== ER membrane protein complex subunit 3 (EMC3), Sus scrofa [A0A4X1UUJ9] ==

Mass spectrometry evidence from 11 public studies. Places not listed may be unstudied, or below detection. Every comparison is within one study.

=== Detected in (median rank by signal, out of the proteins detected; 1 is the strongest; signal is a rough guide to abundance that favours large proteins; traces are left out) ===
anterior pituitary cells	rank 1200 of 6400 (1 study)
granulosa cells	rank 1700 of 3700 (2 studies, 1400 to 2000)
liver	rank 2100 of 5600 (1 study)
stomach fundus	rank 1400 of 2400 (1 study)
lung	rank 2400 of 6100 (1 study)
pancreas	rank 2700 of 6500 (2 studies, 2700 to 2800)
pancreatic ductal organoids	rank 3200 of 8300 (1 study)
jejunum	rank 2100 of 3500 (1 study)
cecum	rank 2400 of 3500 (1 study)
longissimus dorsi muscle	rank 3000 of 5100 (1 study)
pituitary gland	rank 3700 of 6400 (1 study)

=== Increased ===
longissimus dorsi muscle of large-body Lijiang pigs | 6 months vs 0 months old, large-body Lijiang pigs | 1.8x (n=3)